Rattus norvegicus Lmln – Leishmanolysin-like (Metallopeptidase M8 family) (Predicted), isoform CRA_a

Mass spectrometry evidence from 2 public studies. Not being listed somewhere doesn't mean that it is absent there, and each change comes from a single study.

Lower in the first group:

  membrane-enriched fraction of rat L6 myoblast cell line differentiated into myotubes; 3 days of differentiation vs undifferentiated myoblasts: 2.2x (n=3)
  membrane-enriched fraction of rat L6 myoblast cell line differentiated into myotubes; 7-day myotubes vs undifferentiated myoblasts: 3.1x (n=3)

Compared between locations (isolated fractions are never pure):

  Rattus norvegicus INS-1E cells; nucleus vs total lysate: 4.7x higher (n=3)